# thap12a – Prkrir protein, Danio rerio [Q803J5]

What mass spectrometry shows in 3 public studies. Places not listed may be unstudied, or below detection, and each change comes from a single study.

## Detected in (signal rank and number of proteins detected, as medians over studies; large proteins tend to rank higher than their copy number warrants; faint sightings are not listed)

- sperm: no. 2500 of 4700 (1 study)
- larva: no. 2800 of 6000 (1 study)
- PAC2 cells: no. 3600 of 6400 (1 study)